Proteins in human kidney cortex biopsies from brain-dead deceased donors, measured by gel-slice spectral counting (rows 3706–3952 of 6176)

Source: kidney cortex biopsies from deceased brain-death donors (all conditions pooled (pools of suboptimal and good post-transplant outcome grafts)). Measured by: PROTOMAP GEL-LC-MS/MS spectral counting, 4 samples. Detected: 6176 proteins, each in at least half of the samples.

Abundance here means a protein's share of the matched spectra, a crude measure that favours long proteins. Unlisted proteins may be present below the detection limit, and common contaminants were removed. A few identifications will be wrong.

gene,accession,protein name,amount (ppm),found in
PRNP,P04156,Major prion protein,30,4/4
CPNE6,O95741,Copine-6,30,3/4
VPS13D,Q5THJ4,Intermembrane lipid transfer protein VPS13D,29,3/4
GATB,O75879,"Glutamyl-tRNA(Gln) amidotransferase subunit B, mitochondrial",29,4/4
HRAS,P01112,GTPase HRas,29,4/4
NOLC1,Q14978,Nucleolar and coiled-body phosphoprotein 1,29,4/4
XPO5,Q9HAV4,Exportin-5,29,4/4
MTIF3,Q9H2K0,"Translation initiation factor IF-3, mitochondrial",29,4/4
GULP1,Q9UBP9,PTB domain-containing engulfment adapter protein 1,29,4/4
NAA25,Q14CX7,"N-alpha-acetyltransferase 25, NatB auxiliary subunit",29,4/4
NUDCD1,Q96RS6,NudC domain-containing protein 1,29,4/4
TBK1,Q9UHD2,Serine/threonine-protein kinase TBK1,29,4/4
HEATR5A,Q86XA9,HEAT repeat-containing protein 5A,29,4/4
FILIP1L,Q4L180,Filamin A-interacting protein 1-like,29,4/4
FXN,Q16595,"Frataxin, mitochondrial",29,4/4
IGHG4,P01861,Immunoglobulin heavy constant gamma 4,29,4/4
PRXL2B,Q8TBF2,Prostamide/prostaglandin F synthase,29,4/4
CMTR1,Q8N1G2,Cap-specific mRNA (nucleoside-2'-O-)-methyltransferase 1,29,4/4
HAX1,O00165,HCLS1-associated protein X-1,29,4/4
KIF2A,O00139,Kinesin-like protein KIF2A,28,4/4
CMC4,P56277,Cx9C motif-containing protein 4,28,4/4
VAT1L,Q9HCJ6,Synaptic vesicle membrane protein VAT-1 homolog-like,28,4/4
FBXO2,Q9UK22,F-box only protein 2,28,4/4
GNE,Q9Y223,Bifunctional UDP-N-acetylglucosamine 2-epimerase/N-acetylmannosamine kinase,28,4/4
SLC25A30,Q5SVS4,Kidney mitochondrial carrier protein 1,28,4/4
UBE4B,O95155,Ubiquitin conjugation factor E4 B,28,4/4
KDSR,Q06136,3-ketodihydrosphingosine reductase,28,4/4
EMC8,O43402,ER membrane protein complex subunit 8,28,4/4
RAB34,Q9BZG1,Ras-related protein Rab-34,28,4/4
DDX27,Q96GQ7,Probable ATP-dependent RNA helicase DDX27,28,4/4
ARRB1,P49407,Beta-arrestin-1,28,4/4
CTBS,Q01459,Di-N-acetylchitobiase,28,4/4
REPS1,Q96D71,RalBP1-associated Eps domain-containing protein 1,28,4/4
PLXNB1,O43157,Plexin-B1,28,4/4
HABP4,Q5JVS0,Intracellular hyaluronan-binding protein 4,28,4/4
RAPGEF3,O95398,Rap guanine nucleotide exchange factor 3,28,4/4
LSM12,Q3MHD2,Protein LSM12,28,4/4
JPT2,Q9H910,Jupiter microtubule associated homolog 2,28,4/4
FAM120B,Q96EK7,Constitutive coactivator of peroxisome proliferator-activated receptor gamma,28,4/4
TP53BP2,Q13625,Apoptosis-stimulating of p53 protein 2,28,4/4
SLC25A29,Q8N8R3,Mitochondrial basic amino acids transporter,28,4/4
CD99,P14209,CD99 antigen,28,4/4
RHPN2,Q8IUC4,Rhophilin-2,28,4/4
NMRAL1,Q9HBL8,NmrA-like family domain-containing protein 1,28,4/4
NCOA5,Q9HCD5,Nuclear receptor coactivator 5,28,4/4
TRMT1L,Q7Z2T5,tRNA (guanine(27)-N(2))-dimethyltransferase,28,4/4
IGHV3-30-5,P0DP03,Immunoglobulin heavy variable 3-30-5,28,4/4
YIF1A,O95070,Protein YIF1A,28,4/4
TFIP11,Q9UBB9,Tuftelin-interacting protein 11,28,4/4
BAG2,O95816,BAG family molecular chaperone regulator 2,28,4/4
PEX1,O43933,Peroxisomal ATPase PEX1,28,4/4
ENY2,Q9NPA8,Transcription and mRNA export factor ENY2,28,3/4
PI4K2A,Q9BTU6,Phosphatidylinositol 4-kinase type 2-alpha,28,4/4
FBN1,P35555,Fibrillin-1,28,4/4
COMMD7,Q86VX2,COMM domain-containing protein 7,28,4/4
UBR2,Q8IWV8,E3 ubiquitin-protein ligase UBR2,28,4/4
ARHGEF2,Q92974,Rho guanine nucleotide exchange factor 2,28,4/4
LONP2,Q86WA8,"Lon protease homolog 2, peroxisomal",28,4/4
CD36,P16671,Platelet glycoprotein 4,28,4/4
GNAO1,P09471,Guanine nucleotide-binding protein G(o) subunit alpha,28,4/4
SCFD2,Q8WU76,Sec1 family domain-containing protein 2,28,4/4
PIK3R4,Q99570,Phosphoinositide 3-kinase regulatory subunit 4,28,4/4
NCDN,Q9UBB6,Neurochondrin,28,4/4
NCK2,O43639,Cytoplasmic protein NCK2,28,4/4
NUP50,Q9UKX7,Nuclear pore complex protein Nup50,28,4/4
TOX4,O94842,TOX high mobility group box family member 4,28,4/4
MRPS16,Q9Y3D3,Small ribosomal subunit protein bS16m,28,4/4
TMEM38B,Q9NVV0,Trimeric intracellular cation channel type B,28,4/4
NR2F2,P24468,COUP transcription factor 2,28,4/4
SMTNL2,Q2TAL5,Smoothelin-like protein 2,28,4/4
MTHFD1L,Q6UB35,"Monofunctional C1-tetrahydrofolate synthase, mitochondrial",28,4/4
TRAPPC10,P48553,Trafficking protein particle complex subunit 10,28,4/4
NUDCD3,Q8IVD9,NudC domain-containing protein 3,28,4/4
CDK5,Q00535,Cyclin-dependent kinase 5,28,4/4
ZFYVE16,Q7Z3T8,Zinc finger FYVE domain-containing protein 16,28,4/4
PPIL3,Q9H2H8,Peptidyl-prolyl cis-trans isomerase-like 3,28,4/4
TM9SF1,O15321,Transmembrane 9 superfamily member 1,28,4/4
SLC47A2,Q86VL8,Multidrug and toxin extrusion protein 2,28,4/4
HYPK,Q9NX55,Huntingtin-interacting protein K,28,4/4
FOCAD,Q5VW36,Focadhesin,28,4/4
SFXN4,Q6P4A7,Sideroflexin-4,28,4/4
GBA2,Q9HCG7,Non-lysosomal glucosylceramidase,28,4/4
DNAJC2,Q99543,DnaJ homolog subfamily C member 2,28,4/4
PAPOLA,P51003,Poly(A) polymerase alpha,28,4/4
TAB1,Q15750,TGF-beta-activated kinase 1 and MAP3K7-binding protein 1,28,4/4
TOR1AIP2,Q8NFQ8,Torsin-1A-interacting protein 2,28,4/4
PPP2R5E,Q16537,Serine/threonine-protein phosphatase 2A 56 kDa regulatory subunit epsilon isoform,28,4/4
CGGBP1,Q9UFW8,CGG triplet repeat-binding protein 1,28,4/4
FRK,P42685,Tyrosine-protein kinase FRK,28,4/4
IER3IP1,Q9Y5U9,Immediate early response 3-interacting protein 1,28,4/4
COA5,Q86WW8,Cytochrome c oxidase assembly factor 5,28,4/4
ORMDL1,Q9P0S3,ORM1-like protein 1,28,4/4
SVIP,Q8NHG7,Small VCP/p97-interacting protein,28,4/4
RING1,Q06587,E3 ubiquitin-protein ligase RING1,28,4/4
WDR44,Q5JSH3,WD repeat-containing protein 44,28,4/4
KDM3B,Q7LBC6,Lysine-specific demethylase 3B,28,4/4
QRICH1,Q2TAL8,Transcriptional regulator QRICH1,28,4/4
MRPL18,Q9H0U6,Large ribosomal subunit protein uL18m,28,4/4
DNAJB12,Q9NXW2,DnaJ homolog subfamily B member 12,28,4/4
NOP2,P46087,28S rRNA (cytosine(4447)-C(5))-methyltransferase,28,4/4
EMC3,Q9P0I2,ER membrane protein complex subunit 3,28,4/4
RCN2,Q14257,Reticulocalbin-2,28,4/4
AKAP8,O43823,A-kinase anchor protein 8,28,4/4
RAB9A,P51151,Ras-related protein Rab-9A,28,4/4
NEK7,Q8TDX7,Serine/threonine-protein kinase Nek7,28,4/4
COG8,Q96MW5,Conserved oligomeric Golgi complex subunit 8,28,4/4
PTPN9,P43378,Tyrosine-protein phosphatase non-receptor type 9,28,4/4
MTMR6,Q9Y217,"Phosphatidylinositol-3,5-bisphosphate 3-phosphatase MTMR6",28,4/4
TUBB4A,P04350,Tubulin beta-4A chain,28,4/4
KCMF1,Q9P0J7,E3 ubiquitin-protein ligase KCMF1,28,4/4
LBR,Q14739,Delta(14)-sterol reductase LBR,28,4/4
TAX1BP3,O14907,Tax1-binding protein 3,28,4/4
IGFALS,P35858,Insulin-like growth factor-binding protein complex acid labile subunit,28,4/4
ELMO1,Q92556,Engulfment and cell motility protein 1,28,4/4
UNC119B,A6NIH7,Protein unc-119 homolog B,28,4/4
DTNBP1,Q96EV8,Dysbindin,28,4/4
ROMO1,P60602,Reactive oxygen species modulator 1,28,4/4
ANKRD28,O15084,Serine/threonine-protein phosphatase 6 regulatory ankyrin repeat subunit A,28,4/4
EMP2,P54851,Epithelial membrane protein 2,28,4/4
VIRMA,Q69YN4,Protein virilizer homolog,28,4/4
NFKB2,Q00653,Nuclear factor NF-kappa-B p100 subunit,28,4/4
CARM1,Q86X55,Histone-arginine methyltransferase CARM1,28,4/4
HMGB3,O15347,High mobility group protein B3,28,4/4
POU3F1,Q03052,"POU domain, class 3, transcription factor 1",28,4/4
ILKAP,Q9H0C8,Integrin-linked kinase-associated serine/threonine phosphatase 2C,28,4/4
PVR,P15151,Poliovirus receptor,28,4/4
NUDT2,P50583,Bis(5'-nucleosyl)-tetraphosphatase [asymmetrical],28,4/4
LSM14A,Q8ND56,Protein LSM14 homolog A,28,4/4
MSI2,Q96DH6,RNA-binding protein Musashi homolog 2,28,4/4
PIK3R1,P27986,Phosphatidylinositol 3-kinase regulatory subunit alpha,28,4/4
SHANK3,Q9BYB0,SH3 and multiple ankyrin repeat domains protein 3,28,4/4
KIDINS220,Q9ULH0,Kinase D-interacting substrate of 220 kDa,28,4/4
SLC44A4,Q53GD3,Choline transporter-like protein 4,28,4/4
RALGAPA1,Q6GYQ0,Ral GTPase-activating protein subunit alpha-1,28,4/4
RARRES2,Q99969,Retinoic acid receptor responder protein 2,28,4/4
IK,Q13123,Protein Red,28,4/4
NFU1,Q9UMS0,"NFU1 iron-sulfur cluster scaffold homolog, mitochondrial",27,4/4
MRPS10,P82664,Small ribosomal subunit protein uS10m,27,4/4
HSD17B14,Q9BPX1,L-fucose dehydrogenase,27,4/4
NAT14,Q8WUY8,Probable N-acetyltransferase 14,27,4/4
RBBP5,Q15291,Retinoblastoma-binding protein 5,27,4/4
PSMD10,O75832,26S proteasome non-ATPase regulatory subunit 10,27,4/4
ALS2,Q96Q42,Alsin,27,4/4
PPP4R1,Q8TF05,Serine/threonine-protein phosphatase 4 regulatory subunit 1,27,4/4
PEX11G,Q96HA9,Peroxisomal membrane protein 11C,27,4/4
PARP12,Q9H0J9,Protein mono-ADP-ribosyltransferase PARP12,27,4/4
TAMM41,Q96BW9,"Phosphatidate cytidylyltransferase, mitochondrial",27,4/4
LPCAT2,Q7L5N7,Lysophosphatidylcholine acyltransferase 2,27,4/4
KRAS,P01116,GTPase KRas,27,4/4
RPTOR,Q8N122,Regulatory-associated protein of mTOR,27,4/4
RBM17,Q96I25,Splicing factor 45,27,4/4
DDX39A,O00148,ATP-dependent RNA helicase DDX39A,27,4/4
PXDN,Q92626,Peroxidasin homolog,27,3/4
RDH12,Q96NR8,Retinol dehydrogenase 12,27,4/4
PSMG2,Q969U7,Proteasome assembly chaperone 2,27,4/4
TMF1,P82094,TATA element modulatory factor,27,4/4
THOC1,Q96FV9,THO complex subunit 1,27,4/4
CLCN5,P51795,H(+)/Cl(-) exchange transporter 5,27,4/4
GNB3,P16520,Guanine nucleotide-binding protein G(I)/G(S)/G(T) subunit beta-3,27,4/4
IFIT5,Q13325,Interferon-induced protein with tetratricopeptide repeats 5,27,4/4
FAM50A,Q14320,Protein FAM50A,27,4/4
SMARCD2,Q92925,SWI/SNF-related matrix-associated actin-dependent regulator of chromatin subfamily D member 2,27,4/4
PYCARD,Q9ULZ3,Apoptosis-associated speck-like protein containing a CARD,27,4/4
STX5,Q13190,Syntaxin-5,27,4/4
TRAPPC5,Q8IUR0,Trafficking protein particle complex subunit 5,27,4/4
ENO3,P13929,Beta-enolase,27,4/4
TRADD,Q15628,Tumor necrosis factor receptor type 1-associated DEATH domain protein,27,4/4
YY1,P25490,Transcriptional repressor protein YY1,27,4/4
ACOT8,O14734,Acyl-coenzyme A thioesterase 8,26,4/4
PEX14,O75381,Peroxisomal membrane protein PEX14,25,4/4
PGPEP1,Q9NXJ5,Pyroglutamyl-peptidase 1,25,4/4
METTL13,Q8N6R0,eEF1A lysine and N-terminal methyltransferase,25,4/4
NELFB,Q8WX92,Negative elongation factor B,25,4/4
ARL15,Q9NXU5,ADP-ribosylation factor-like protein 15,25,4/4
LETMD1,Q6P1Q0,LETM1 domain-containing protein 1,25,4/4
COMMD6,Q7Z4G1,COMM domain-containing protein 6,25,4/4
PYCR2,Q96C36,Pyrroline-5-carboxylate reductase 2,25,4/4
PPM1K,Q8N3J5,Protein phosphatase Mn(2+)-dependent 1K,25,4/4
GLIPR2,Q9H4G4,Golgi-associated plant pathogenesis-related protein 1,25,4/4
SLC4A1AP,Q9BWU0,Kanadaptin,25,4/4
ELMOD2,Q8IZ81,ELMO domain-containing protein 2,25,4/4
IGBP1,P78318,Immunoglobulin-binding protein 1,25,4/4
PPP1R1A,Q13522,Protein phosphatase 1 regulatory subunit 1A,25,4/4
EPDR1,Q9UM22,Mammalian ependymin-related protein 1,25,4/4
NOC2L,Q9Y3T9,Nucleolar complex protein 2 homolog,25,4/4
RBP7,Q96R05,Retinoid-binding protein 7,25,4/4
ERI3,O43414,ERI1 exoribonuclease 3,25,4/4
RHOF,Q9HBH0,Rho-related GTP-binding protein RhoF,25,4/4
CA13,Q8N1Q1,Carbonic anhydrase 13,25,4/4
LSM5,Q9Y4Y9,U6 snRNA-associated Sm-like protein LSm5,25,4/4
SF3B5,Q9BWJ5,Splicing factor 3B subunit 5,25,4/4
DLG3,Q92796,Disks large homolog 3,25,4/4
DCAF8,Q5TAQ9,DDB1- and CUL4-associated factor 8,25,4/4
DDO,Q99489,D-aspartate oxidase,25,4/4
ERGIC3,Q9Y282,Endoplasmic reticulum-Golgi intermediate compartment protein 3,25,4/4
ST6GAL1,P15907,"Beta-galactoside alpha-2,6-sialyltransferase 1",25,4/4
F8A1,P23610,40-kDa huntingtin-associated protein,25,4/4
AMPD3,Q01432,AMP deaminase 3,25,4/4
TIMM22,Q9Y584,Mitochondrial import inner membrane translocase subunit Tim22,25,4/4
MAN1C1,Q9NR34,"Mannosyl-oligosaccharide 1,2-alpha-mannosidase IC",25,4/4
P3H1,Q32P28,Prolyl 3-hydroxylase 1,25,4/4
NRCAM,Q92823,Neuronal cell adhesion molecule,25,4/4
YTHDF2,Q9Y5A9,YTH domain-containing family protein 2,25,4/4
OCLN,Q16625,Occludin,25,4/4
RRM2B,Q7LG56,Ribonucleoside-diphosphate reductase subunit M2 B,25,4/4
GSK3A,P49840,Glycogen synthase kinase-3 alpha,25,4/4
LAS1L,Q9Y4W2,Ribosomal biogenesis protein LAS1L,25,4/4
AKAP13,Q12802,A-kinase anchor protein 13,25,4/4
MPDZ,O75970,Multiple PDZ domain protein,25,4/4
RAPH1,Q70E73,Ras-associated and pleckstrin homology domains-containing protein 1,25,4/4
DEFA1,P59665,Neutrophil defensin 1,25,4/4
SOWAHC,Q53LP3,Ankyrin repeat domain-containing protein SOWAHC,25,4/4
PGLYRP2,Q96PD5,N-acetylmuramoyl-L-alanine amidase,25,4/4
SPTLC2,O15270,Serine palmitoyltransferase 2,25,4/4
PIR,O00625,Pirin,25,4/4
AKR1C2,P52895,Aldo-keto reductase family 1 member C2,25,4/4
DENND10,Q8TCE6,DENN domain-containing protein 10,25,4/4
NDUFAF5,Q5TEU4,"Arginine-hydroxylase NDUFAF5, mitochondrial",25,4/4
ZNRF2,Q8NHG8,E3 ubiquitin-protein ligase ZNRF2,25,4/4
ALKBH7,Q9BT30,"Alpha-ketoglutarate-dependent dioxygenase alkB homolog 7, mitochondrial",25,4/4
COL11A1,P12107,Collagen alpha-1(XI) chain,25,4/4
FOLR2,P14207,Folate receptor beta,25,3/4
RPL37,P61927,Large ribosomal subunit protein eL37,25,4/4
GPNMB,Q14956,Transmembrane glycoprotein NMB,25,4/4
CIAO3,Q9H6Q4,Cytosolic iron-sulfur assembly component 3,25,4/4
FAU,P62861,Ubiquitin-like FUBI-ribosomal protein eS30 fusion protein,25,4/4
ANAPC5,Q9UJX4,Anaphase-promoting complex subunit 5,25,4/4
SMAP2,Q8WU79,Stromal membrane-associated protein 2,25,4/4
KCNJ10,P78508,ATP-sensitive inward rectifier potassium channel 10,25,4/4
HLA-C,P10321,"HLA class I histocompatibility antigen, C alpha chain",25,4/4
EXOSC4,Q9NPD3,Exosome complex component RRP41,25,4/4
CHMP7,Q8WUX9,Charged multivesicular body protein 7,25,4/4
TMA7,Q9Y2S6,Translation machinery-associated protein 7,25,4/4
GATAD2B,Q8WXI9,Transcriptional repressor p66-beta,25,4/4
NT5C3A,Q9H0P0,Cytosolic 5'-nucleotidase 3A,25,4/4
DCTN5,Q9BTE1,Dynactin subunit 5,25,4/4
SLC27A3,Q5K4L6,Long-chain fatty acid transport protein 3,25,4/4
COX7A1,P24310,"Cytochrome c oxidase subunit 7A1, mitochondrial",25,4/4
RASA4,O43374,Ras GTPase-activating protein 4,25,4/4
MVD,P53602,Diphosphomevalonate decarboxylase,25,4/4
COPS7B,Q9H9Q2,COP9 signalosome complex subunit 7b,25,4/4
SMIM12,Q96EX1,Small integral membrane protein 12,25,4/4
METTL26,Q96S19,Methyltransferase-like 26,25,4/4
BRK1,Q8WUW1,Protein BRICK1,25,4/4
PPP1R8,Q12972,Nuclear inhibitor of protein phosphatase 1,25,4/4
LRRC32,Q14392,Transforming growth factor beta activator LRRC32,25,4/4
MDP1,Q86V88,Magnesium-dependent phosphatase 1,25,4/4